cAMP and cAMP-inhibited cGMP 3',5'-cyclic phosphodiesterase 10A (Pde10a) in Rattus norvegicus

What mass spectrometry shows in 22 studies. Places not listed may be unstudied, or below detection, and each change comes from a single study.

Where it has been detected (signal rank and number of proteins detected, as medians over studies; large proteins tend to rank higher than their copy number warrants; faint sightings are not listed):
nucleus accumbens: #730 of 5900 (2 studies, 350 to 1100)
brain: #1400 of 2800 (5 studies, 1300 to 1500)
frontal cortex: #2500 of 6700 (1 study)
cerebral cortex: #2100 of 3900 (1 study)
INS-1E cells: #3600 of 10000 (1 study)
medial amygdala: #2500 of 4500 (1 study)
lateral septum: #2400 of 3800 (1 study)
hippocampus: #3100 of 4400 (5 studies, 1400 to 3400)
spinal cord: #3800 of 5700 (2 studies, 2900 to 4600)
neurointermediate lobe of pituitary: #4800 of 7000 (1 study)

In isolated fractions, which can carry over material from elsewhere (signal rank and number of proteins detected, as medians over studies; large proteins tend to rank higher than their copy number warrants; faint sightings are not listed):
striatum, membranes: #190 of 2400 (1 study)

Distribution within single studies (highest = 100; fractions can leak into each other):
fractions of INS-1E cells: cytoplasm 100, membranes 85, whole 80, nucleus 31

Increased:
membrane-enriched fraction of rat L6 myoblast cell line differentiated into myotubes; 3 days of differentiation vs undifferentiated myoblasts: 1.4-fold (n=3)
membrane-enriched fraction of rat L6 myoblast cell line differentiated into myotubes; 7-day myotubes vs undifferentiated myoblasts: 1.6-fold (n=3)

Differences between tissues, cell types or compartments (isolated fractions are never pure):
Rattus norvegicus brain; synaptic vesicle fraction vs synaptosome fraction: 1.7-fold lower (n=3)
Rattus norvegicus INS-1E cells; nucleus vs total lysate: 2.7-fold lower (n=3)